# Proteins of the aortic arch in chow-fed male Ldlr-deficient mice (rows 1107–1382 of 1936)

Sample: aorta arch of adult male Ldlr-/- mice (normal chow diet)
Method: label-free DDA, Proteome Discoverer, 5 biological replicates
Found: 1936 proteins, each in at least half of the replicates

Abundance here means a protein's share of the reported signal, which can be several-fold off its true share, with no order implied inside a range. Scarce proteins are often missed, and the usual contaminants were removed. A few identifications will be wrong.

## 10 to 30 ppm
Aamdc [D3YZD8]; Acad8 [A0A0R4J0P1]; Acad9 [Q8JZN5]; Acsf2 [Q8VCW8]; Acyp1 [E9QJT5]; Adsl [P54822]; Adssl1 [J3QN31]; Agfg1 [A0A087WR52]; Ago2 [Q8CJG0]; Agrn [M0QWP1]; Ahcyl1 [Q80SW1]; Aldh4a1 [Q8CHT0]; Ap2a2 [P17427]; Apoc3 [E9QP56]; Apoo [Q9DCZ4]; Arf4 [P61750]; Arfip1 [G5E8V9]; Arhgap25 [Q8BYW1]; Arl8a [Q8VEH3]; Arpc5l [Q9D898]; Arpin [Q9D0A3]; Atp5f1c [Q91VR2]; Atp6v1e1 [P50518]; Atxn10 [P28658]; Bin1 [O08539]; Bsg [P18572].
Bzw1 [A0A087WQS2]; C5 [P06684]; Cd36 [Q08857]; Cdv3 [Q4VAA2]; Cend1 [Q9JKC6]; Cfi [Q61129]; Chmp3 [Q9CQ10]; Chmp4b [Q9D8B3]; Cirbp [P60824]; Ckmt2 [Q6P8J7]; Clpp [O88696]; Cobll1 [Q3UMF0]; Copb2 [O55029]; Cops2 [P61202]; Cops3 [O88543]; Cops5 [O35864]; Coq8a [Q60936]; Cotl1 [Q9CQI6]; Cpt1b [Q924X2]; Cryz [P47199]; Csad [Q9DBE0]; Cse1l [Q9ERK4]; Cst3 [P21460]; Ctbp1 [O88712]; Ctnnb1 [Q02248]; Ctsh [P49935].
Cygb [Q9CX80]; Cyrib [Q921M7]; Dctn6 [Q9WUB4]; Ddi2 [A2ADY9]; Ddt [O35215]; Dhrs7 [A0A1Y7VN19]; Dhx15 [O35286]; Dnajc3 [Q91YW3]; Dsp [E9Q557]; Dtd1 [Q9DD18]; Dync1li1 [Q8R1Q8]; Eci2 [Q9WUR2]; Eftud2 [A2AH85]; Eif3a [P23116]; Eif3c [Q8R1B4]; Eif3e [P60229]; Eif3f [Q9DCH4]; Eif3h [Q91WK2]; Eif5 [P59325]; Eloc [A0A087WNT1]; Emc8 [O70378]; Emilin1 [Q99K41]; Epdr1 [Q99M71]; Eps15l1 [Q60902]; Erh [G3UW85]; Ewsr1 [Q5SUS9].
F2 [P19221]; FAM120A [Q6A0A9]; Farsb [Q9WUA2]; Fgl2 [P12804]; Fhl3 [Q9R059]; Fkbp10 [Q61576]; Fkbp2 [P45878]; Fus [P56959]; G3bp1 [P97855]; Gart [Q64737]; Gbp2 [Q9Z0E6]; Gda [Q9R111]; Get3 [O54984]; Glg1 [Q61543]; Gls [D3Z7P3]; Glul [P15105]; Gm10320 [E9PW43]; Gm20521 [D3Z5F7]; Gnb4 [P29387]; Gps1 [G3UXW9]; Grb2 [Q60631]; Gspt1 [Q8R050]; Gstk1 [Q9DCM2]; Gstt1 [Q64471]; Gstt3 [Q99L20]; H2ax [P27661].
Hapln1 [Q9QUP5]; Hdgfl3 [Q9JMG7]; Hk2 [O08528]; Hm13 [Q9D8V0]; Hmgcl [P38060]; Hmgcs2 [P54869]; Hnrnpf [Q9Z2X1]; Hnrnph3 [D3Z3N4]; Hook3 [Q8BUK6]; Hsd17b11 [Q9EQ06]; Ighg2c [F6TQW2]; Ilf2 [Q9CXY6]; Inpp1 [P49442]; Ipo5 [Q8BKC5]; Isyna1 [Q9JHU9]; Itga1 [Q3V3R4]; Itga3 [Q62470]; Itih2 [G3X977]; Jph2 [Q9ET78]; Kars [Q8R2P8]; Kctd12 [A0A0R4J2B2]; Kgd4 [Q9CQX8]; Kras [P32883]; Lemd2 [Q6DVA0]; Lgmn [O89017]; Lims2 [Q91XD2].
Lonp1 [Q8CGK3]; Loxl1 [A0A0R4J0Q4]; Lrrc59 [Q922Q8]; Ltbp1 [A0A3Q4EGK3]; Lypla2 [Q9WTL7]; Macrod1 [Q922B1]; Manf [Q9CXI5]; Mapre2 [Q8R001]; Mark3 [A0A1Y7VNZ6]; Mat2a [Q3THS6]; Mettl7a1 [Q8C6B0]; Mlec [Q6ZQI3]; Mprip [Q5SWZ5]; Mrc1 [Q61830]; Mrc2 [Q64449]; Msra [Q9D6Y7]; Mtnd4 [P03911]; Myl1 [P05977]; Nae1 [Q8VBW6]; Nckap1 [A2AS98]; Ndufab1 [Q9CR21]; Ndufb3 [Q9CQZ6]; Ndufb4 [Q9CQC7]; Ndufb5 [Q9CQH3]; Ndufb7 [Q9CR61]; Nherf1 [P70441].
Nit1 [Q8VDK1]; Nme1 [P15532]; Nqo1 [Q64669]; Nutf2 [P61971]; Oplah [Q8K010]; P4ha1 [Q60715]; Pafah1b2 [Q61206]; Paics [Q9DCL9]; Pak2 [Q8CIN4]; Palld [Q9ET54]; Pcyox1 [Q9CQF9]; Pdap1 [Q3UHX2]; Pdcl3 [Q8BVF2]; Pdhx [Q8BKZ9]; Pecam1 [B1ARB3]; Pfdn1 [Q9CQF7]; Pfdn2 [O70591]; Pfdn6 [Q03958]; Pfn2 [Q9JJV2]; Pgp [Q8CHP8]; Pitrm1 [Q8K411]; Plekho2 [Q8K124]; Plpbp [A0A1B0GRP7]; Ppa2 [Q91VM9]; Ppme1 [Q8BVQ5]; Ppp1r2 [Q9DCL8].
Prkg1 [P0C605]; Prpsap1 [B1AT82]; Prrc1 [Q3UPH1]; Psap [J3QPG5]; Psmc4 [P54775]; Psmd4 [O35226]; Psme2 [P97372]; Ptgr2 [Q8VDQ1]; Q91V76 (Ester hydrolase C11orf54 homolog); Raly [Q64012]; Rbbp4 [Q60972]; Rhoc [Q62159]; Rhog [P84096]; Rpl14 [Q9CR57]; Rpl38 [Q9JJI8]; Rpl5 [P47962]; Rpl8 [P62918]; Rps12 [A0A1W2P7A1]; Rps23 [P62267]; Rps27 [Q6ZWU9]; Rps27l [Q6ZWY3]; Rps6 [P62754]; Ruvbl1 [P60122]; Ruvbl2 [Q9WTM5]; Sacm1l [A0A5F8MPK9]; Sbds [P70122].
Scfd1 [Q8BRF7]; Scp2 [P32020]; Scpep1 [Q920A5]; Scrn1 [Q9CZC8]; Sec11a [D3YTS1]; Sec13 [Q9D1M0]; Septin11 [A0A0J9YUL3]; Septin5 [B7ZNM7]; Serbp1 [Q9CY58]; Serpina1c [A0A0R4J0X5]; Serpind1 [P49182]; Sgcb [P82349]; Sgta [Q8BJU0]; Sh3bgrl3 [Q91VW3]; Sh3glb2 [A2AWI7]; Slc25a11 [Q9CR62]; Slc25a20 [Q9Z2Z6]; Slc3a2 [P10852]; Snap23 [Q9D3L3]; Snx1 [Q9WV80]; Snx18 [Q8C788]; Snx5 [Q9D8U8]; Snx6 [Q6P8X1]; Snx9 [Q91VH2]; Specc1 [Q5SXY1]; Spta1 [P08032].
Sptb [Q3UGX2]; Sqor [Q9R112]; Srm [Q64674]; Ssb [P32067]; Stat3 [P42227]; Strn3 [B2RQS1]; Stt3a [P46978]; Stx12 [Q9ER00]; Stx7 [O70439]; Stxbp1 [O08599]; Sugt1 [Q9CX34]; Synm [Q70IV5]; Synpo [E9Q3E2]; Tars1 [Q9D0R2]; Thbs1 [Q80YQ1]; Timm50 [Q9D880]; Tjp2 [A0A3B2WCN9]; Tln2 [A0A1L1SQ51]; Tm9sf3 [Q9ET30]; Tmx1 [Q8VBT0]; Tom1 [Q3UDC3]; Tomm70 [Q9CZW5]; Tor1aip1 [Q921T2]; Trap1 [Q9CQN1]; Tsg101 [Q61187]; Tst [P52196].
Twf1 [Q91YR1]; Twf2 [Q9Z0P5]; Txnrd1 [Q9JMH6]; Uap1l1 [Q3TW96]; Uba2 [Q9Z1F9]; Ubap2l [Q80X50]; Ube2d3 [A0A0G2JGL0]; Ugdh [O70475]; Uqcrh [P99028]; Vps25 [A2A4J8]; Vps26a [P40336]; Wars1 [P32921]; Xirp1 [A0A571BDS0]; Xpnpep1 [Q3UE92]; Yars [A2A7S7]; Ykt6 [Q9CQW1].